## Chlorocebus sabaeus APP (Amyloid beta precursor protein) [A0A0D9R9L3]

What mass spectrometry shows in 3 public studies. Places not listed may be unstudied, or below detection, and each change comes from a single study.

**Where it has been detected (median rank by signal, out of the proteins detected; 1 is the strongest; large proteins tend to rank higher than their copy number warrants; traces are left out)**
* Vero E6 cells: no. 1400 of 5100 (2 studies, 1300 to 1600)
* COS-7 cells: no. 2100 of 7900 (1 study)
* Vero E6 cells (Chlorocebus sabaeus with Severe acute respiratory syndrome coronavirus 2): no. 3300 of 6100 (1 study)

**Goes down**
* SARS-CoV-2 infection (24 h) vs mock, in Vero E6 African green monkey kidney cells: 2x (n=3)